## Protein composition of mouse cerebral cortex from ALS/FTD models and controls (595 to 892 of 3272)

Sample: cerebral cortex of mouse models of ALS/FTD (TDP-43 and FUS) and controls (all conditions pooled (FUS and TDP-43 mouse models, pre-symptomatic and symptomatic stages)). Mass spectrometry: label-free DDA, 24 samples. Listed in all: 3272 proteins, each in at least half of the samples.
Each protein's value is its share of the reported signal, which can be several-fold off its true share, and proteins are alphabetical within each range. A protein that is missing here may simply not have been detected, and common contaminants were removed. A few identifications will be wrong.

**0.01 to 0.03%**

| Symbol | Description |
| --- | --- |
| Abi1 | Abl interactor 1 |
| Acad9 | Complex I assembly factor ACAD9, mitochondrial |
| Acsf2 | Medium-chain acyl-CoA ligase ACSF2, mitochondrial |
| Actr1a | Alpha-centractin |
| Adam22 | Disintegrin and metalloproteinase domain-containing protein 22 |
| Adam23 | Disintegrin and metalloproteinase domain-containing protein 23 |
| Add3 | Gamma-adducin |
| Adk | Adenosine kinase |
| Afg2a | ATPase family gene 2 protein homolog A |
| Afg3l2 | Mitochondrial inner membrane m-AAA protease component AFG3L2 |
| Agl | Glycogen debranching enzyme |
| Ahnak | AHNAK nucleoprotein |
| Ahnak2 |  |
| Ahsa1 | Activator of 90 kDa heat shock protein ATPase homolog 1 |
| Aifm1 | Apoptosis-inducing factor 1, mitochondrial |
| Ak3 | GTP:AMP phosphotransferase AK3, mitochondrial |
| Akap5 | A-kinase anchor protein 5 |
| Alcam | CD166 antigen |
| Aldh1a1 | Aldehyde dehydrogenase 1A1 |
| Aldh7a1 | Alpha-aminoadipic semialdehyde dehydrogenase |
| Ank3 | Ankyrin-3 |
| Anp32a | Acidic leucine-rich nuclear phosphoprotein 32 family member A |
| Anxa7 | Annexin A7 |
| Ap2s1 | AP-2 complex subunit sigma |
| Ap3b2 | AP-3 complex subunit beta-2 |
| Ap3d1 | AP-3 complex subunit delta-1 |
| Ap3m2 | AP-3 complex subunit mu-2 |
| Apoe | Apolipoprotein E |
| Apoo | MICOS complex subunit Mic26 |
| Arl8a | ADP-ribosylation factor-like protein 8A |
| Arpc3 | Actin-related protein 2/3 complex subunit 3 |
| Arpc5l | Actin-related protein 2/3 complex subunit 5-like protein |
| Ass1 | Argininosuccinate synthase |
| Atic | Bifunctional purine biosynthesis protein ATIC |
| Atl1 | Atlastin-1 |
| Atp1b3 | Sodium/potassium-transporting ATPase subunit beta-3 |
| Atp5if1 | ATPase inhibitor, mitochondrial |
| Atp5mj | ATP synthase F(0) complex subunit j, mitochondrial |
| Atp6ap1 | V-type proton ATPase subunit S1 |
| Bcat1 | Branched-chain-amino-acid aminotransferase, cytosolic |
| Blmh | Bleomycin hydrolase |
| Bri3bp | BRI3-binding protein |
| Bsg | Basigin |
| C1qbp | Complement component 1 Q subcomponent-binding protein, mitochondrial |
| Calb1 | Calbindin |
| Capn2 | Calpain-2 catalytic subunit |
| Caskin1 | Caskin-1 |
| Cd9 | CD9 antigen |
| Cfl2 | Cofilin-2 |
| Chchd3 | MICOS complex subunit Mic19 |
| Clasp2 | CLIP-associating protein 2 |
| Cmpk1 | UMP-CMP kinase |
| Cnrip1 | CB1 cannabinoid receptor-interacting protein 1 |
| Cops4 | COP9 signalosome complex subunit 4 |
| Coro1c | Coronin-1C |
| Cox7c | Cytochrome c oxidase subunit 7C, mitochondrial |
| Cplx2 | Complexin-2 |
| Crip2 | Cysteine-rich protein 2 |
| Cryab | Alpha-crystallin B chain |
| Crym | Ketimine reductase mu-crystallin |
| Cse1l | Exportin-2 |
| Csnk2a1 | Casein kinase II subunit alpha |
| Cstb | Cystatin-B |
| Cttn | Src substrate cortactin |
| Cyb5b | Cytochrome b5 type B |
| Cyb5r3 | NADH-cytochrome b5 reductase 3 |
| Ddb1 | DNA damage-binding protein 1 |
| Ddx1 | ATP-dependent RNA helicase DDX1 |
| Ddx39b/Ddx39a | Spliceosome RNA helicase Ddx39b |
| Dhx9 | ATP-dependent RNA helicase A |
| Diras2 | GTP-binding protein Di-Ras2 |
| Dmtn | Dematin |
| Dnaja2 | DnaJ homolog subfamily A member 2 |
| Dpp10 | Inactive dipeptidyl peptidase 10 |
| Dusp3 | Dual specificity protein phosphatase 3 |
| Dync1li1 | Cytoplasmic dynein 1 light intermediate chain 1 |
| Dynlrb1 | Dynein light chain roadblock-type 1 |
| Eef1b | Elongation factor 1-beta |
| Eif4a2 | Eukaryotic initiation factor 4A-II |
| Elob | Elongin-B |
| Endod1 | Endonuclease domain-containing 1 protein |
| Epn1 | Epsin-1 |
| Eprs1 | Bifunctional glutamate/proline--tRNA ligase |
| Ermn | Ermin |
| Esd | S-formylglutathione hydrolase |
| Etfdh | Electron transfer flavoprotein-ubiquinone oxidoreductase, mitochondrial |
| Fabp7 | Fatty acid-binding protein, brain |
| Flot1 | Flotillin-1 |
| Gabrb2 | Gamma-aminobutyric acid receptor subunit beta-2 |
| Gad2 | Glutamate decarboxylase 2 |
| Gdap1 | Ganglioside-induced differentiation-associated protein 1 |
| Gk | Glycerol kinase |
| Glrx | Glutaredoxin-1 |
| Gltp | Glycolipid transfer protein |
| Gmfb | Glia maturation factor beta |
| Gnas | Guanine nucleotide-binding protein G(s) subunit alpha isoforms short |
| Gng7 | Guanine nucleotide-binding protein G(I)/G(S)/G(O) subunit gamma-7 |
| Gpd1l | Glycerol-3-phosphate dehydrogenase 1-like protein |
| Gphn | Gephyrin |
| Gprin1 | G protein-regulated inducer of neurite outgrowth 1 |
| Gpx4 | Phospholipid hydroperoxide glutathione peroxidase GPX4 |
| Gsk3b | Glycogen synthase kinase-3 beta |
| Gsta4 | Glutathione S-transferase A4 |
| Gsto1 | Glutathione S-transferase omega-1 |
| H1-0 | Histone H1.0 |
| H1-4 | Histone H1.4 |
| H2az2/H2az1 | Histone H2A.V |
| Hagh | Hydroxyacylglutathione hydrolase, mitochondrial |
| Hapln1 | Hyaluronan and proteoglycan link protein 1 |
| Hnrnpa0 | Heterogeneous nuclear ribonucleoprotein A0 |
| Hnrnpa1 | Heterogeneous nuclear ribonucleoprotein A1 |
| Hnrnpc | Heterogeneous nuclear ribonucleoproteins C1/C2 |
| Hnrnpm | Heterogeneous nuclear ribonucleoprotein M |
| Hnrnpul2 | Heterogeneous nuclear ribonucleoprotein U-like protein 2 |
| Hpcal4 | Hippocalcin-like protein 4 |
| Hras | GTPase HRas |
| Hsd17b10 | 3-hydroxyacyl-CoA dehydrogenase type-2 |
| Icam5 | Intercellular adhesion molecule 5 |
| Idh2 | Isocitrate dehydrogenase [NADP], mitochondrial |
| Iqsec1 | IQ motif and SEC7 domain-containing protein 1 |
| Ivd | Isovaleryl-CoA dehydrogenase, mitochondrial |
| Kcnab2 | Voltage-gated potassium channel subunit beta-2 |
| Kiaa0513 | Uncharacterized protein KIAA0513 |
| Kif21a | Kinesin-like protein KIF21A |
| Kif2a | Kinesin-like protein KIF2A |
| Kif5c | Kinesin heavy chain isoform 5C |
| Klc1 | Kinesin light chain 1 |
| L1cam | Neural cell adhesion molecule L1 |
| Lancl1 | Glutathione S-transferase LANCL1 |
| Lap3 | Cytosol aminopeptidase |
| Letm1 | Mitochondrial proton/calcium exchanger protein |
| Lgals1 | Galectin-1 |
| Lin7a | Protein lin-7 homolog A |
| Lmnb1 | Lamin-B1 |
| Lonp1 | Lon protease homolog, mitochondrial |
| Lrp1 | Prolow-density lipoprotein receptor-related protein 1 |
| Lrpprc | Leucine-rich PPR motif-containing protein, mitochondrial |
| Lta4h | Leukotriene A-4 hydrolase |
| Lxn | Latexin |
| Ly6h | Lymphocyte antigen 6H |
| Macf1 | Microtubule-actin cross-linking factor 1, isoforms 1/2/3/4 |
| Macroh2a1 | Core histone macro-H2A.1 |
| Mal2 | Protein MAL2 |
| Maoa | Amine oxidase [flavin-containing] A |
| Mapk3 | Mitogen-activated protein kinase 3 |
| Mapre1 | Microtubule-associated protein RP/EB family member 1 |
| Mpc2 | Mitochondrial pyruvate carrier 2 |
| Mpp2 | MAGUK p55 subfamily member 2 |
| Mtarc2 | Mitochondrial amidoxime reducing component 2 |
| Mtcl3 | Microtubule cross-linking factor 3 |
| Mthfd1 | C-1-tetrahydrofolate synthase, cytoplasmic |
| Myh9 | Myosin-9 |
| Myo18a | Unconventional myosin-XVIIIa |
| Myo1d | Unconventional myosin-Id |
| Nap1l4 | Nucleosome assembly protein 1-like 4 |
| Naxe | NAD(P)H-hydrate epimerase |
| Ncam2 | Neural cell adhesion molecule 2 |
| Ncan | Neurocan core protein |
| Ncl | Nucleolin |
| Ndrg3 | Protein NDRG3 |
| Ndufa5 | NADH dehydrogenase [ubiquinone] 1 alpha subcomplex subunit 5 |
| Ndufa7 | NADH dehydrogenase [ubiquinone] 1 alpha subcomplex subunit 7 |
| Ndufb11 | NADH dehydrogenase [ubiquinone] 1 beta subcomplex subunit 11, mitochondrial |
| Ndufb3 | NADH dehydrogenase [ubiquinone] 1 beta subcomplex subunit 3 |
| Ndufb5 | NADH dehydrogenase [ubiquinone] 1 beta subcomplex subunit 5, mitochondrial |
| Ndufb7 | NADH dehydrogenase [ubiquinone] 1 beta subcomplex subunit 7 |
| Ndufc2 | NADH dehydrogenase [ubiquinone] 1 subunit C2 |
| Ndufs7 | NADH dehydrogenase [ubiquinone] iron-sulfur protein 7, mitochondrial |
| Ndufs8 | NADH dehydrogenase [ubiquinone] iron-sulfur protein 8, mitochondrial |
| Necap1 | Adaptin ear-binding coat-associated protein 1 |
| Nipsnap2 | Protein NipSnap homolog 2 |
| Nono | Non-POU domain-containing octamer-binding protein |
| Npm1 | Nucleophosmin |
| Nrcam | Neuronal cell adhesion molecule |
| Nrgn | Neurogranin |
| Nsfl1c | NSFL1 cofactor p47 |
| Nudt3 | Diphosphoinositol polyphosphate phosphohydrolase 1 |
| Ogt | UDP-N-acetylglucosamine--peptide N-acetylglucosaminyltransferase 110 kDa subunit |
| Ola1 | Obg-like ATPase 1 |
| Omg | Oligodendrocyte-myelin glycoprotein |
| Opcml | Opioid binding protein/cell adhesion molecule-like |
| P4hb | Protein disulfide-isomerase |
| Pafah1b2 | Platelet-activating factor acetylhydrolase IB subunit alpha2 |
| Pals2 | Protein PALS2 |
| Pcbp2 | Poly(rC)-binding protein 2 |
| Pclo | Protein piccolo |
| Pcp4 | Calmodulin regulator protein PCP4 |
| Pdcd6ip | Programmed cell death 6-interacting protein |
| Pde2a | cGMP-dependent 3',5'-cyclic phosphodiesterase |
| Pdxp | Chronophin |
| Pea15 | Astrocytic phosphoprotein PEA-15 |
| Pfkl | ATP-dependent 6-phosphofructokinase, liver type |
| Pgd | 6-phosphogluconate dehydrogenase, decarboxylating |
| Pgp | Glycerol-3-phosphate phosphatase |
| Pgrmc1 | Membrane-associated progesterone receptor component 1 |
| Phyhip | Phytanoyl-CoA hydroxylase-interacting protein |
| Pi4ka | Phosphatidylinositol 4-kinase alpha |
| Pin1 | Peptidyl-prolyl cis-trans isomerase NIMA-interacting 1 |
| Pip4k2b | Phosphatidylinositol 5-phosphate 4-kinase type-2 beta |
| Pip5k1c | Phosphatidylinositol 4-phosphate 5-kinase type-1 gamma |
| Pmp2 | Myelin P2 protein |
| Ppa1 | Inorganic pyrophosphatase |
| Ppib | Peptidyl-prolyl cis-trans isomerase B |
| Ppme1 | Protein phosphatase methylesterase 1 |
| Ppp2r5e | Serine/threonine-protein phosphatase 2A 56 kDa regulatory subunit epsilon isoform |
| Ppp3cb | Serine/threonine-protein phosphatase 2B catalytic subunit beta isoform |
| Ppp5c | Serine/threonine-protein phosphatase 5 |
| Prkar2a | cAMP-dependent protein kinase type II-alpha regulatory subunit |
| Prkce | Protein kinase C epsilon type |
| Prps1 | Ribose-phosphate pyrophosphokinase 1 |
| Psd3 | Pleckstrin and Sec7 domain containing 3 |
| Psma3 | Proteasome subunit alpha type-3 |
| Psmb1 | Proteasome subunit beta type-1 |
| Psmb4 | Proteasome subunit beta type-4 |
| Psmb5 | Proteasome subunit beta type-5 |
| Psmc2 | 26S proteasome regulatory subunit 7 |
| Psmd1 | 26S proteasome non-ATPase regulatory subunit 1 |
| Psmd11 | 26S proteasome non-ATPase regulatory subunit 11 |
| Psmd13 | 26S proteasome non-ATPase regulatory subunit 13 |
| Psmd2 | 26S proteasome non-ATPase regulatory subunit 2 |
| Ptpa | Serine/threonine-protein phosphatase 2A activator |
| Purb | Transcriptional regulator protein Pur-beta |
| Pvalb | Parvalbumin alpha |
| Rab10 | Ras-related protein Rab-10 |
| Rab18 | Ras-related protein Rab-18 |
| Rad23b | UV excision repair protein RAD23 homolog B |
| Ranbp1 | Ran-specific GTPase-activating protein |
| Rap1a | Ras-related protein Rap-1A |
| Rap2b | Ras-related protein Rap-2b |
| Rbmxl1 | RNA binding motif protein, X-linked-like-1 |
| Reep5 | Receptor expression-enhancing protein 5 |
| Rhot1 | Mitochondrial Rho GTPase 1 |
| Rida | 2-iminobutanoate/2-iminopropanoate deaminase |
| Rnh1 | Ribonuclease inhibitor |
| Rpl13 | Large ribosomal subunit protein eL13 |
| Rpl13a | Large ribosomal subunit protein uL13 |
| Rpl15 | Large ribosomal subunit protein eL15 |
| Rpl18 | Large ribosomal subunit protein eL18 |
| Rpl23a | Large ribosomal subunit protein uL23 |
| Rpl24 | Large ribosomal subunit protein eL24 |
| Rpl27 | Large ribosomal subunit protein eL27 |
| Rpl27a | Large ribosomal subunit protein uL15 |
| Rpl3 | Large ribosomal subunit protein uL3 |
| Rpl5 | Large ribosomal subunit protein uL18 |
| Rpl6 | Large ribosomal subunit protein eL6 |
| Rpl7 | Large ribosomal subunit protein uL30 |
| Rpn1 | Dolichyl-diphosphooligosaccharide--protein glycosyltransferase subunit 1 |
| Rps11 | Small ribosomal subunit protein uS17 |
| Rps14 | Small ribosomal subunit protein uS11 |
| Rps15a | Small ribosomal subunit protein uS8 |
| Rps16 | Small ribosomal subunit protein uS9 |
| Rps18 | Small ribosomal subunit protein uS13 |
| Rps19 | Small ribosomal subunit protein eS19 |
| Rps2 | Small ribosomal subunit protein uS5 |
| Rps20 | Small ribosomal subunit protein uS10 |
| Rps25 | Small ribosomal subunit protein eS25 |
| Rps4x | Small ribosomal subunit protein eS4 |
| Rps6 | Small ribosomal subunit protein eS6 |
| Rps8 | Small ribosomal subunit protein eS8 |
| Rtcb | RNA-splicing ligase RtcB homolog |
| Sacm1l | Phosphatidylinositol-3-phosphatase SAC1 |
| Samm50 | Sorting and assembly machinery component 50 homolog |
| Scg2 | Secretogranin-2 |
| Scn2a | Sodium channel protein type 2 subunit alpha |
| Sdhc | Succinate dehydrogenase cytochrome b560 subunit, mitochondrial |
| Serpina1a/Serpina1c | Alpha-1-antitrypsin 1-1 |
| Serpina1e | Alpha-1-antitrypsin 1-5 |
| Serpina3k | Serine protease inhibitor A3K |
| Serpinb1a | Leukocyte elastase inhibitor A |
| Serpinb6 | Serpin B6 |
| Sfxn1 | Sideroflexin-1 |
| Slc25a1 | Tricarboxylate transport protein, mitochondrial |
| Slc25a13 | Electrogenic aspartate/glutamate antiporter SLC25A13, mitochondrial |
| Slc2a1 | Solute carrier family 2, facilitated glucose transporter member 1 |
| Slc2a3 | Solute carrier family 2, facilitated glucose transporter member 3 |
| Slc6a9 | Sodium- and chloride-dependent glycine transporter 1 |
| Slc8a2 | Sodium/calcium exchanger 2 |
| Spr | Sepiapterin reductase |
| Sri | Sorcin |
| Strap | Serine-threonine kinase receptor-associated protein |
| Stx12 | Syntaxin-12 |
| Syncrip | Heterogeneous nuclear ribonucleoprotein Q |
| Thop1 | Thimet oligopeptidase |
| Timm13 | Mitochondrial import inner membrane translocase subunit Tim13 |
| Timm9 | Mitochondrial import inner membrane translocase subunit Tim9 |
| Tom1l2 | TOM1-like protein 2 |
| Tpt1 | Translationally-controlled tumor protein |
| Txnl1 | Thioredoxin-like protein 1 |
| Ube2l3 | Ubiquitin-conjugating enzyme E2 L3 |
| Ube2m | NEDD8-conjugating enzyme Ubc12 |
| Uchl3/Uchl4 | Ubiquitin carboxyl-terminal hydrolase isozyme L3 |
| Ugp2 | UTP--glucose-1-phosphate uridylyltransferase |
| Uqcrh | Cytochrome b-c1 complex subunit 6, mitochondrial |
| Usp14 | Ubiquitin carboxyl-terminal hydrolase 14 |
| Usp9x | Ubiquitin carboxyl-terminal hydrolase 9X |
| Vcl | Vinculin |
| Wars1 | Tryptophan--tRNA ligase, cytoplasmic |
| Wasf1 | Actin-binding protein WASF1 |